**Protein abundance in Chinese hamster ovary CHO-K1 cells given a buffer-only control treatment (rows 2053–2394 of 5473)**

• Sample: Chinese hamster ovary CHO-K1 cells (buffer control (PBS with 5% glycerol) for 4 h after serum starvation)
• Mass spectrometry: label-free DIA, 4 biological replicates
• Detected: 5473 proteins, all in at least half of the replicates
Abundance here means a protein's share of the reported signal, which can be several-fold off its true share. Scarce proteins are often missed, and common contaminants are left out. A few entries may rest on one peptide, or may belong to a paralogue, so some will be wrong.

gene name	description	share (ppm)
I79_009215	Glutathione peroxidase	52
Vrk1	non-specific serine/threonine protein kinase	52
Depdc5	DEP domain containing 5	52
Lxn	Latexin	52
Edc3	Enhancer of mRNA-decapping protein 3	52
Mrps5	Small ribosomal subunit protein uS5m	52
I79_022184	Large ribosomal subunit protein uL1m	52
I79_009270	Splicing factor 3A subunit 2	52
Xpo4	Exportin-4	52
I79_014743	Rho-associated protein kinase 1	52
LOC100771038	Endothelin-converting enzyme 2	52
I79_003329	Cell division cycle protein 16-like	52
H671_2g6290	Aflatoxin B1 aldehyde reductase member 2	52
I79_002405	ethanolamine-phosphate cytidylyltransferase	52
Mta1	Metastasis-associated protein MTA1	52
I79_003770	Microtubule-associated protein 1A	52
I79_009103	Baculoviral IAP repeat-containing protein 6	52
I79_016682	60S ribosome subunit biogenesis protein NIP7 homolog	52
Ndufs7	NADH dehydrogenase [ubiquinone] iron-sulfur protein 7, mitochondrial	52
Smim26	Small integral membrane protein 26	52
I79_018445	F-box-like/WD repeat-containing protein TBL1XR1	52
Rnf40	E3 ubiquitin protein ligase	52
I79_024353	Adenylyl-sulfate kinase	52
I79_009515	1-phosphatidylinositol 4-kinase	52
I79_014126	Leucine-rich repeat flightless-interacting protein 2	51
I79_019298	TBC1 domain family member 17	51
I79_008989	KRR1 small subunit processome component homolog	51
I79_024709	Kynurenine--oxoglutarate transaminase 3	51
I79_014549	STE20/SPS1-related proline-alanine-rich protein kinase	51
I79_013162	Serine/threonine-protein phosphatase 1 regulatory subunit 10	51
Pola2	DNA polymerase alpha subunit B	51
I79_001695	Mitotic spindle assembly checkpoint protein MAD1	51
Micu1	Calcium uptake protein 1, mitochondrial	51
LOC100763541	Holocytochrome c-type synthase	51
I79_011153	Mitochondrial carrier-like 1	51
LOC100774773	Complex III subunit 9	51
I79_000864	Lipoma-preferred partner	51
Mrpl40	Large ribosomal subunit protein mL40	51
Utp4	Cirhin	51
I79_011403	trypsin	51
I79_016294	Actin-related protein 3B	51
I79_025699	Succinyl-CoA ligase	51
Rnaseh2c	Ribonuclease H2 subunit C	51
Rhoa	Ras homolog family member A	50
I79_001528	Dedicator of cytokinesis protein 5	50
Rnf214	RING finger protein 214	50
I79_003201	Dedicator of cytokinesis protein 7	50
I79_013106	3-keto-steroid reductase	50
I79_013015	Zinc finger CCCH domain-containing protein 11A	50
Osgep	N(6)-L-threonylcarbamoyladenine synthase	50
I79_014652	Parafibromin	50
Lrrc40	Leucine rich repeat containing 40	50
I79_005459	SPARC	50
I79_009813	Propionyl-CoA carboxylase alpha chain, mitochondrial	50
Mpp1	55 kDa erythrocyte membrane protein	50
EEF1AKMT1	EEF1A lysine methyltransferase 1	50
H671_5g13839	Cell division cycle 5-like protein	50
H671_3g8530	SH3 and PX domain-containing protein 2A	50
Cops7a	COP9 signalosome complex subunit 7a	50
I79_011227	WD repeat-containing protein 36	50
I79_012514	Protein NipSnap-like 1	50
I79_004438	U3 small nucleolar RNA-associated protein 25 homolog	50
I79_000928	28S ribosomal protein S7, mitochondrial	50
I79_004097	VIP36-like protein	50
I79_000417	Ras GTPase-activating protein-binding protein 1	50
Trub1	tRNA pseudouridine(55) synthase	50
I79_009787	39S ribosomal protein L18, mitochondrial	50
I79_021510	Protein C16orf88-like	50
Isy1	ISY1 splicing factor homolog	49
I79_022052	Exosome complex exonuclease RRP4	49
Rnf5	E3 ubiquitin-protein ligase RNF	49
Lin7c	Protein lin-7 homolog	49
H671_3g10500	U3 small nucleolar ribonucleoprotein protein MPP10	49
Acsf2	Medium-chain acyl-CoA ligase ACSF2, mitochondrial	49
Wdr70	WD repeat-containing protein 70	49
I79_009197	Paralemmin-1	49
Bdh1	D-beta-hydroxybutyrate dehydrogenase, mitochondrial	49
I79_006606	Protein VPRBP	49
I79_023932	ATP-binding cassette sub-family D member 3	49
I79_000805	Splicing factor, arginine/serine-rich 15	49
Ubr2	E3 ubiquitin-protein ligase	49
Sephs1	Selenide, water dikinase 1	49
Cript	Cysteine-rich PDZ-binding protein	49
I79_010252	Alpha-1-acid glycoprotein 1	49
H671_3g9185	ATP-dependent RNA helicase	49
I79_017077	Acetoacetyl-CoA synthetase	49
Slc38a10	Putative sodium-coupled neutral amino acid transporter 10	49
I79_013358	Carboxypeptidase D	49
Bud31	Protein BUD31 homolog	49
I79_008810	Protein arginine N-methyltransferase 3	49
Mta2	Metastasis-associated protein MTA2	49
Stub1	E3 ubiquitin-protein ligase CHIP	49
I79_003963	RNA-binding protein Musashi-like 2	49
Dynll2	Dynein light chain	49
I79_009147	Lysine-specific demethylase	49
I79_021191	Density-regulated protein	48
LOC100758986	AFG3-like protein 1	48
I79_013395	Matrix metalloproteinase-14	48
I79_019972	60S ribosomal protein L6	48
I79_020327	Surfeit locus protein 2	48
Emc7	Endoplasmic reticulum membrane protein complex subunit 7	48
I79_011104	C-terminal-binding protein 1	48
I79_021848	Telomere-associated protein RIF1	48
Maged1	MAGE family member D1	48
Pacsin3	Protein kinase C and casein kinase II substrate protein 3	48
I79_022214	Cleavage and polyadenylation specificity factor subunit 7	48
I79_011313	Heterogeneous nuclear ribonucleoprotein F	48
LOC100762230	28S ribosomal protein S21	48
I79_003517	Pleckstrin-likey-like domain family B member 2	48
I79_011909	DNA-directed RNA polymerase I subunit RPA49	48
Eef1aknmt	EEF1A lysine and N-terminal methyltransferase	48
I79_019984	THO complex subunit 2	48
I79_020868	tRNA (34-2'-O)-methyltransferase regulator WDR6	48
Jak1	Tyrosine-protein kinase	48
I79_008384	cAMP-dependent protein kinase catalytic subunit alpha	48
I79_009546	Pre-mRNA-splicing factor SPF27	48
I79_000774	E3 ubiquitin-protein ligase listerin	48
Chchd3	Coiled-coil-helix-coiled-coil-helix domain containing 3	48
Nrbp1	Nuclear receptor binding protein 1	48
I79_002751	DNA-directed RNA polymerase subunit	48
I79_013736	Thioredoxin domain-containing protein 17	48
I79_007998	Metaxin-1	48
Casp8	Caspase-8	48
Ndufb4	NADH dehydrogenase [ubiquinone] 1 beta subcomplex subunit 4	48
I79_020413	Replication factor C subunit 3	48
I79_009990	Pirin	48
I79_021362	Tripeptidyl-peptidase 2	48
I79_010910	Neurabin-2	47
I79_001896	Protein KTI12 homolog	47
Smndc1	Survival of motor neuron-related-splicing factor 30	47
Syne3	Nesprin-3	47
I79_021821	Rho guanine nucleotide exchange factor 12	47
Slc4a1ap	Kanadaptin	47
I79_003603	Snurportin-1	47
I79_009464	Large ribosomal subunit protein uL22m	47
I79_001847	Medium-chain specific acyl-CoA dehydrogenase, mitochondrial	47
I79_007038	ubiquitinyl hydrolase 1	47
I79_014999	Ankyrin-3	47
I79_021677	Charged multivesicular body protein 2b	47
I79_005571	Pleiotropic regulator 1	47
I79_021838	Tudor and KH domain-containing protein	47
Coro7	Coronin	47
Bcl2l13	Bcl-2-like protein 13	47
I79_005066	Transcriptional repressor p66 alpha	47
Pelo	Protein pelota homolog	47
I79_001821	glycylpeptide N-tetradecanoyltransferase	47
DHX29	ATP-dependent RNA helicase DHX29	47
Znrd2	Protein ZNRD2	47
LOC100755571	Signal transducer and activator of transcription	47
I79_014752	Very-long-chain (3R)-3-hydroxyacyl-CoA dehydratase	47
I79_023486	Endophilin-B1	47
I79_024229	WD repeat-containing protein 75	47
I79_003236	DnaJ-like subfamily C member 13	47
Trmt1	tRNA (guanine(26)-N(2))-dimethyltransferase	47
I79_000282	Heat shock factor-binding protein 1	47
I79_004966	U3 small nucleolar RNA-associated protein 14-like A	47
Elovl5	Elongation of very long chain fatty acids protein 5	47
I79_021886	vitamin-K-epoxide reductase (warfarin-sensitive)	47
I79_011053	Protein LYRIC	47
Bak1	BCL2 antagonist/killer 1	47
I79_025852	Squalene monooxygenase	47
I79_013640	Heat shock protein HSP 90-alpha	47
I79_004985	X-ray repair cross-complementing protein 5	47
I79_002267	RNA binding motif protein 34	47
I79_007220	NudC domain-containing protein 2	46
I79_009422	acylphosphatase	46
I79_008037	Ubiquitin-associated protein 2-like	46
I79_000882	Mortality factor 4-like protein 1	46
I79_015363	Protein HGH1 homolog	46
I79_004263	Ataxin-2	46
I79_023778	Ubiquitin domain-containing protein UBFD1	46
Wipf1	WAS/WASL-interacting protein family member 1	46
Cpsf3	Cleavage and polyadenylation specificity factor subunit 3	46
I79_012406	U1 small nuclear ribonucleoprotein A	46
Mrps34	28S ribosomal protein S34, mitochondrial	46
Pih1d1	PIH1 domain-containing protein 1	46
I79_020502	Ubiquitin conjugation factor E4	46
Erc1	ELKS/RAB6-interacting/CAST family member 1	46
I79_014789	Niban-like protein 1	46
Spg21	Maspardin	46
I79_003937	aldehyde dehydrogenase (NAD(+))	46
Ndufaf5	Arginine-hydroxylase NDUFAF5, mitochondrial	46
I79_021367	Atlastin-3	46
I79_003962	60S ribosomal protein L29	46
I79_015986	Cohesin subunit SA	46
I79_021884	Beta-glucuronidase	46
Aasdhppt	L-aminoadipate-semialdehyde dehydrogenase-phosphopantetheinyl transferase	46
LOC100770709	Heterogeneous nuclear ribonucleoprotein G	46
I79_020595	HD domain-containing protein 2	46
Mrpl28	Large ribosomal subunit protein bL28m	46
I79_024938	Complement C1q tumor necrosis factor-related protein 6	46
Cnrip1	CB1 cannabinoid receptor-interacting protein 1	46
Lima1	LIM domain and actin binding 1	46
I79_021472	Cullin-3	46
Ift46	Intraflagellar transport protein 46 homolog	46
Psmg3	Proteasome (prosome, macropain) assembly chaperone 3	46
Chtf18	CTF18, chromosome transmission fidelity factor 18	46
I79_004708	Inverted formin-2	45
I79_019962	Wiskott-Aldrich syndrome protein family member	45
I79_018861	Short/branched chain specific acyl-CoA dehydrogenase, mitochondrial	45
I79_003338	ATPase family AAA domain-containing protein 2B	45
I79_016555	DNA primase large subunit	45
Gyg1	glycogenin glucosyltransferase	45
Psmg1	Proteasome assembly chaperone 1	45
Ctr9	CTR9 homolog, Paf1/RNA polymerase II complex component	45
PEX5	Peroxisomal targeting signal 1 receptor	45
I79_006423	Pre-rRNA-processing protein TSR2 homolog	45
Pip5k1a	Phosphatidylinositol 4-phosphate 5-kinase type-1 alpha isoform X1	45
I79_006241	Disks large-associated protein 5	45
I79_019604	Large ribosomal subunit protein mL53	45
Ncdn	Neurochondrin	45
Zcchc9	Zinc finger CCHC domain-containing protein 9	45
I79_024867	Protein PAT1 homolog 1	45
I79_012655	DNA-directed RNA polymerase I subunit RPA34	45
I79_017234	Cleavage and polyadenylation specificity factor subunit 2	45
LOC100768321	Cytochrome c oxidase subunit 5B, mitochondrial	45
I79_015657	ELAV-like protein	45
LOC100751499	Cytochrome c oxidase assembly protein 15	45
Sec13	Protein SEC13 homolog	45
I79_020621	Nucleolar protein 6	45
I79_011928	ATP synthase-coupling factor 6, mitochondrial	45
H671_1g1904	Selenoprotein T	44
I79_001856	N-alpha-acetyltransferase 20	44
I79_008929	Cyclin G-associated kinase	44
I79_021203	protein disulfide-isomerase	44
Micos13	MICOS complex subunit MIC13	44
LOC100755423	UDP-glucuronosyltransferase	44
I79_012121	Cytospin-A	44
Vps18	Vacuolar protein sorting-associated protein 18 homolog	44
I79_000835	Quinone oxidoreductase-like protein 1	44
I79_001184	Putative RNA-binding protein 16	44
I79_024656	Nucleoporin NUP188-like	44
I79_022612	Actin-related protein 2	44
I79_012437	Programmed cell death protein 2	44
I79_008539	Magnesium-dependent phosphatase 1	44
Nln	Neurolysin, mitochondrial	44
I79_023972	Beta-parvin	44
I79_013985	Transcription elongation factor A protein 1	44
I79_015451	FYVE and coiled-coil domain-containing protein 1	44
I79_002057	Ellis-van Creveld syndrome protein-like	44
Stim1	Stromal interaction molecule 1	44
I79_017214	Chromosome-associated kinesin KIF4	44
Uhrf1	E3 ubiquitin-protein ligase UHRF	44
I79_017317	Tetratricopeptide repeat protein 5	44
I79_022096	Serine/threonine-protein kinase mTOR	44
I79_006311	Syntaxin-6	44
I79_006200	NF-kappa-B-repressing factor	44
I79_010731	peptidyl-tRNA hydrolase	44
I79_020705	Ubiquilin-1	44
I79_001451	DCC-interacting protein 13-alpha	44
I79_013332	Serine/threonine-protein phosphatase 2A 56 kDa regulatory subunit	43
I79_020552	Gag polyprotein	43
I79_005953	non-specific serine/threonine protein kinase	43
Dnajb12	DnaJ heat shock protein family (Hsp40) member B12	43
Adnp	Activity-dependent neuroprotective protein	43
Xab2	Pre-mRNA-splicing factor SYF1	43
I79_016924	Coiled-coil domain-containing protein 6	43
Mtr	Methionine synthase	43
I79_009243	Methyl-CpG-binding domain protein 3	43
H671_1g1217	Putative RNA-binding protein 15	43
I79_009360	tRNA pseudouridine synthase 3	43
I79_019612	Dynactin subunit 1	43
Cuta	CutA divalent cation tolerance homolog	43
Ppil4	Peptidyl-prolyl cis-trans isomerase	43
I79_010850	RING finger protein 103	43
Hnrnph2	Heterogeneous nuclear ribonucleoprotein H2	43
I79_009845	Metalloproteinase inhibitor 3	43
I79_013672	Dynactin subunit 4	43
I79_021034	V-type proton ATPase subunit S1	43
Mavs	Mitochondrial antiviral-signaling protein	43
I79_005146	Large ribosomal subunit protein bL34m	43
I79_010016	60S ribosomal export protein NMD3	43
Commd2	COMM domain containing 2	43
I79_006990	Nucleolar complex protein 3 homolog	43
I79_003878	Histone H2A	43
I79_013368	ARF GTPase-activating protein GIT1	43
Vps4a	vesicle-fusing ATPase	43
I79_015800	Beta-hexosaminidase	43
Naa35	N-alpha-acetyltransferase 35, NatC auxiliary subunit	43
I79_021813	Signal-induced proliferation-associated protein 1	43
I79_004325	Septin-8	43
I79_003235	DnaJ-like subfamily C member 13	43
I79_024026	ATP-dependent DNA helicase 2 subunit 1	43
Smdt1	Essential MCU regulator, mitochondrial	43
I79_015847	Protein kinase C and casein kinase substrate in neurons protein 2	43
I79_005865	Transmembrane emp24 domain-containing protein 1	43
I79_017718	3,2-trans-enoyl-CoA isomerase, mitochondrial	43
Rps19bp1	Active regulator of SIRT1	43
I79_001771	ubiquitinyl hydrolase 1	43
Kif23	Kinesin-like protein	43
Txndc9	Thioredoxin domain-containing protein 9	43
I79_024753	26S proteasome non-ATPase regulatory subunit 3	43
I79_014226	Fragile X mental retardation syndrome-related protein 1	43
I79_014012	Cysteine and glycine-rich protein 2	43
I79_013176	Zinc transporter SLC39A7	43
Dpf2	Double PHD fingers 2	43
I79_003347	Rab3 GTPase-activating protein catalytic subunit	42
I79_015746	AP2-associated protein kinase 1	42
I79_005413	Spermine synthase	42
Nrm	Nurim	42
I79_000691	Midasin	42
Pdcl	Phosducin-like	42
Gadd45gip1	Large ribosomal subunit protein mL64	42
I79_005678	Chromobox protein-like 1	42
Ormdl1	ORM1-like protein	42
Cdca8	Borealin	42
I79_011929	GA-binding protein alpha chain	42
Sdc4	Syndecan	42
I79_001874	Sorting nexin-5	42
I79_006238	Kinectin	42
I79_021338	COP9 signalosome complex subunit 5	42
Snx17	Sorting nexin-17	42
Tes	Testin	42
I79_014360	Ubiquitin-conjugating enzyme E2 O	42
I79_006269	Protein FAM76B	42
I79_020842	Golgi-associated plant pathogenesis-related protein 1	42
Rpp30	Ribonuclease P protein subunit like protein	42
I79_007544	Histone-lysine N-methyltransferase SETD7	42
I79_006356	DNA ligase 1	42
Nuf2	Kinetochore protein Nuf2	42
Clcc1	Chloride channel CLIC-like protein 1	42
I79_022581	Selenoprotein F	42
Zcchc8	Zinc finger CCHC domain-containing protein 8	42
Wdr92	WD repeat domain 92	42
Tspan6	Tetraspanin	42
I79_010950	Amino acid transporter	42
I79_003397	Transmembrane 9 superfamily member	42
I79_014211	60S ribosomal protein L7a	42
I79_007947	Hydroxyacylglutathione hydrolase, mitochondrial	42
Nif3l1	NIF3-like protein 1	42
I79_005726	Migration and invasion enhancer 1	42
Supv3l1	ATP-dependent RNA helicase SUPV3L1, mitochondrial	42
I79_014229	Mitochondrial import inner membrane translocase subunit TIM14	42
I79_005553	Gamma-soluble NSF attachment protein	42
I79_018641	histidine--tRNA ligase	42
Lsm6	LSM6 homolog, U6 small nuclear RNA and mRNA degradation associated	42
I79_000996	Tetratricopeptide repeat protein 4	42
Rap2b	Ras-related protein Rap-2	42
Mpp5	Protein PALS1	42
Nop16	Nucleolar protein 16	42
Ivns1abp	Influenza virus NS1A binding protein	42
I79_014760	ATP-dependent Clp protease ATP-binding subunit clpX-like, mitochondrial	42